# Macaca fascicularis FAHD1, Fumarylacetoacetate hydrolase domain containing 1

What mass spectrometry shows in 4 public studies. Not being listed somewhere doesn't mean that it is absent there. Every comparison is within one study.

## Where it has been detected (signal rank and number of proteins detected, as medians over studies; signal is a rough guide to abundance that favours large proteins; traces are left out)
* sperm  no. 1000 of 1500 (1 study)
* liver  no. 1800 of 4300 (1 study)
* cerebral cortex  no. 2800 of 5300 (1 study)
* spinal cord  no. 2800 of 5200 (1 study)

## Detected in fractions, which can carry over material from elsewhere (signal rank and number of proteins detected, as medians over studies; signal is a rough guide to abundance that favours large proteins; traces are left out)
* cerebral cortex, synaptosomes  no. 500 of 7900 (1 study)